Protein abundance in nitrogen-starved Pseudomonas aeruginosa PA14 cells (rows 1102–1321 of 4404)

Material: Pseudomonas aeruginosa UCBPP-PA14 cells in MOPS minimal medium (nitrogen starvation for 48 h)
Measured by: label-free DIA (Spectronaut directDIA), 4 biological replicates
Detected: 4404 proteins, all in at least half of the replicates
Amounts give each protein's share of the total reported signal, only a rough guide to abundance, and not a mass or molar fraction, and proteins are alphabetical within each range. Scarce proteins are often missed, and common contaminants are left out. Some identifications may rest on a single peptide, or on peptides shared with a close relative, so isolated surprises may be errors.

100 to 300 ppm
aldG (Putative oxidoreductase)
algZ (DNA binding-protein)
argE (Acetylornithine deacetylase)
aroB (3-dehydroquinate synthase)
betT (Putative holine-glycine betaine transporter)
braG (High-affinity branched-chain amino acid transport ATP-binding protein)
cinA (Putative competence-damaged protein)
csdA (Cysteine desulfurase)
deaD (ATP-dependent RNA helicase DeaD)
edaA (2-dehydro-3-deoxy-phosphogluconate aldolase)
envZ (Histidine kinase)
ftsZ (Cell division protein FtsZ)
gda1 (Guanine deaminase)
hemH (Ferrochelatase)
hisA (1-(5-phosphoribosyl)-5-[(5-phosphoribosylamino)methylideneamino] imidazole-4-carboxamide isomerase)
hutG (N-formylglutamate amidohydrolase)
icp (Inhibitor of cysteine peptidase)
ilvA1 (L-threonine dehydratase)
ispB (Octylprenyl diphosphate synthase)
lasB (Elastase)
lptC (Lipopolysaccharide export system protein LptC)
lpxA (Acyl-[acyl-carrier-protein]--UDP-N-acetylglucosamine O-acyltransferase)
lrp (Leucine responsive regulatory protein)
metF (Methylenetetrahydrofolate reductase)
metH (Methionine synthase)
moaC (Cyclic pyranopterin monophosphate synthase)
mpl (UDP-N-acetylmuramate--L-alanyl-gamma-D-glutamyl-meso-2,6-diaminoheptandioate ligase)
mraZ (Transcriptional regulator MraZ)
nqrF (Na(+)-translocating NADH-quinone reductase subunit F)
ohr (Organic hydroperoxide resistance protein)
PA14_03855 (Probable periplasmic polyamine binding protein)
PA14_03980 (Putative penicillin amidase)
PA14_04730 (Glutathione hydrolase proenzyme)
PA14_05820 (Putative acyl-CoA transferase)
PA14_08420 (Putative HIT family protein)
PA14_08460 (Putative 2-nitropropane dioxygenase)
PA14_11910 (MaoC-like domain-containing protein)
PA14_12670 (Possible nuclease or phosphatase)
PA14_12680 (Possible short-chain dehydrogenase)
PA14_12740 (DUF2076 domain-containing protein)
PA14_13190 (PINc domain-containing protein)
PA14_14900 (Ancillary SecYEG translocon subunit)
PA14_15610 (AAA_13 domain-containing protein)
PA14_17550 (AMP nucleosidase)
PA14_18160 (Zinc-type alcohol dehydrogenase-like protein)
PA14_19030 (DUF4349 domain-containing protein)
PA14_21680 (Transcriptional regulator)
PA14_22310 (AB hydrolase-1 domain-containing protein)
PA14_23890 (Putative DedD protein)
PA14_24150 (CN hydrolase domain-containing protein)
PA14_24990 (LprI domain-containing protein)
PA14_26960 (Putative acyl-CoA thioesterase)
PA14_27590 (Uncharacterized protein)
PA14_28810 (Putative DNA helicase)
PA14_30360 (Thymidine phosphorylase)
PA14_30840 (Histidine kinase)
PA14_31660 (Putative acetyltransferase)
PA14_31870 (Putative RND efflux membrane fusion protein)
PA14_39410 (Putative acetyltransferase)
PA14_41730 (ATP-grasp domain-containing protein)
PA14_41880 (Universal stress protein)
PA14_44650 (Uncharacterized protein)
PA14_46830 (YCII domain-containing protein)
PA14_50660 (Putative cysteine synthase)
PA14_53850 (Probable oxidoreductase)
PA14_54340 (DUF4845 domain-containing protein)
PA14_56720 (Probable dehydrogenase)
PA14_57060 (Peptide chain release factor RF-3)
PA14_57680 (Putative hydrolase)
PA14_58060 (UPF0307 protein PA14_58060)
PA14_60410 (CreA protein)
PA14_60970 (Cyclic diguanosine monophosphate-binding protein)
PA14_62190 (Tetratricopeptide repeat protein)
PA14_64280 (Putative branched-chain amino acid ABC transporter, permease protein)
PA14_66120 (Spore protein YkvP/CgeB glycosyl transferase-like domain-containing protein)
PA14_69950 (Putative acetyl-CoA hydrolase/transferase)
PA14_70790 (Putative two-component response regulator)
PA14_71640 (Putative transcriptional regulator, LysR family)
PA14_71780 (Putative transcriptional regulator, RpiR family)
panC (Pantothenate synthetase)
pdxJ (Pyridoxine 5'-phosphate synthase)
phoU (Phosphate-specific transport system accessory protein PhoU)
pirA (Siderophore receptor protein)
proB (Glutamate 5-kinase)
purU1 (Formyltetrahydrofolate deformylase)
rbsK (Ribokinase)
ribD (Riboflavin biosynthesis protein RibD)
rpe (Ribulose-phosphate 3-epimerase)
slyA (Putative transcriptional regulator, MarR family)
sufE (Putative Fe-S center assembly protein)
sun (16S rRNA m5C967 methyltransferase)
trkH (Trk system potassium uptake protein)
ycgB (Putative sporulation protein)
yfjG (Ribosome association toxin RatA)
yhiH (Putative ATP-binding/permease fusion ABC transporter)

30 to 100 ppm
algQ (Alginate regulatory protein AlgQ)
amaB (N-carbamoyl-beta-alanine amidohydrolase)
argF (Ornithine carbamoyltransferase)
argH (Argininosuccinate lyase)
aruF (Arginine/ornithine succinyltransferase AI subunit)
bapA (Putative ATP-binding/permease fusion ABC transporter)
bdhA (3-hydroxybutyrate dehydrogenase)
bfrA (Bacterioferritin)
capB (Cold acclimation protein B)
coaC (Coenzyme A biosynthesis bifunctional protein CoaBC)
cobO (Corrinoid adenosyltransferase)
cobW (Putative cobalamin biosynthesis protein cobW)
dacB (Putative D-alanyl-D-alanine carboxypeptidase)
dcd (dCTP deaminase)
dppB (Di/tripeptide transport system permease protein DppB)
engB (Probable GTP-binding protein EngB)
eutC (Ethanolamine ammonia-lyase small subunit)
fdhE (Protein FdhE homolog)
fiuA (Putative hydroxamate-type ferrisiderophore receptor)
fliM (Flagellar motor switch protein FliM)
folD (Bifunctional protein FolD)
fpvB (Type I ferripyoverdine receptor, FpvB)
ftsX (Cell division protein FtsX)
gacA (Response regulator GacA)
glpR (Glycerol-3-phosphate regulon repressor)
hisG (ATP phosphoribosyltransferase)
hutC (Histidine utilization genes repressor protein)
hutI (Imidazolonepropionase)
kynU (Kynureninase)
lasI (Acyl-homoserine-lactone synthase)
lemA (Histidine kinase)
lexA (LexA repressor)
lhr1 (Putative ATP-dependent DNA helicase)
mioC (Putative flavodoxin)
modR (Putative molybdenum transport regulator)
mtnC (Enolase-phosphatase E1)
nadK (NAD kinase)
orn (Oligoribonuclease)
PA14_01550 (Putative lipoprotein)
PA14_01830 (Adenine deaminase)
PA14_01980 (Putative transcriptional regulator, LysR family)
PA14_02720 (Putative binding protein component of ABC transporter)
PA14_03350 (Uncharacterized protein)
PA14_04510 (G domain-containing protein)
PA14_05160 (Pyridoxal phosphate homeostasis protein)
PA14_07780 (Putative phosphotransferase)
PA14_07810 (DUF3530 family protein)
PA14_10530 (Putative transcriptional regulator, GntR family)
PA14_13600 (Putative binding protein component of ABC transpor)
PA14_15870 (Putative acetyltransferase)
PA14_16590 (TIGR00266 family protein)
PA14_16890 (Putative auxiliary component of ABC transporter)
PA14_19310 (Putative transmembrane protein)
PA14_23210 (Putative phosphoglycolate phosphatase)
PA14_23670 (Bleomycin resistance protein)
PA14_24380 (DUF7939 domain-containing protein)
PA14_24700 (DUF469 domain-containing protein)
PA14_25210 (Probable S-methyl-5'-thioinosine phosphorylase)
PA14_25790 (Putative selenocysteine lyase)
PA14_26540 (PBPb domain-containing protein)
PA14_27070 (Putative membrane protein)
PA14_27550 (Histidine kinase)
PA14_28350 (AB hydrolase-1 domain-containing protein)
PA14_28830 (ATP-binding protein)
PA14_29120 (DUF748 domain-containing protein)
PA14_30090 (Putative acyltransferase)
PA14_30770 (Putative transcriptional regulator, AsnC family)
PA14_31440 (DUF4946 domain-containing protein)
PA14_31850 (Putative protease)
PA14_33530 (Putative ABC transporter, periplasmic substrate-binding protein)
PA14_33560 (Putative adhesion protein)
PA14_33610 (Probable non-ribosomal peptide synthetase)
PA14_36605 (Probable glycosyl hydrolase)
PA14_38080 (Putative cysteine proteases)
PA14_46280 (Uncharacterized protein)
PA14_46540 (PLD phosphodiesterase domain-containing protein)
PA14_46720 (3-dmu-9_3-mt domain-containing protein)
PA14_49660 (SCP domain-containing protein)
PA14_50940 (WHy domain-containing protein)
PA14_51910 (Lipoprotein)
PA14_56790 (Putative GGDEF domain/EAL domain protein)
PA14_56810 (Putative lemA-like protein)
PA14_56880 (Putative membrane fusion protein)
PA14_57180 (Corrinoid adenosyltransferase)
PA14_57200 (Putative glutathione S-transferase)
PA14_57880 (Putative toluene tolerance ABC efflux transporter)
PA14_58270 (DUF2138 domain-containing protein)
PA14_60920 (Putative cobalamin synthesis protein/P47K family protein)
PA14_66000 (Putative oxidoreductase)
PA14_67400 (Putative ABC transporter, periplasmic substrate-binding protein)
PA14_70010 (Putative endoribonuclease L-PSP family protein)
PA14_70490 (Putative lipoprotein)
PA14_70550 (Putative epimerase)
PA14_70580 (Putative signal transduction protein)
PA14_71840 (Outer membrane assembly lipoprotein YfiO)
pchP (Phosphorylcholine phosphatase)
pcoA (Copper resistance protein A)
phaJ3 (Putative (R)-specific enoyl-CoA hydratase)
pilF (Type 4 fimbrial biogenesis protein PilF)
proX (Putative binding protein component of ABC transporter)
radA (DNA repair protein RadA)
rimK (Probable alpha-L-glutamate ligase)
rluC (Pseudouridine synthase)
rnc (Ribonuclease 3)
rpoZ (DNA-directed RNA polymerase subunit omega)
sbcC (Putative exonuclease)
sdhC (Succinate dehydrogenase cytochrome b556 subunit)
secB (Protein-export protein SecB)
soj (Chromosome partitioning protein)
sppA (Putative peptidase)
srkA (Stress response kinase A)
sutA (Transcriptional regulator SutA)
tesA (Acyl-CoA thioesterase I)
tolA (TolA protein)
trpB (Tryptophan synthase beta chain)
ung (Uracil-DNA glycosylase)
wspE (Histidine kinase)
xpt (Xanthine phosphoribosyltransferase)
ycaJ (Replication-associated recombination protein A)
yciK (Putative oxidoreductase, short-chain dehydrogenase/reductase family)
ygfF (Putative short-chain dehydrogenase)
yjfH (23S rRNA (guanosine-2'-O-)-methyltransferase RlmB)
yjgP (Lipopolysaccharide export system permease protein LptF)
yqjE (Putative membrane protein)
yrbH (Arabinose 5-phosphate isomerase)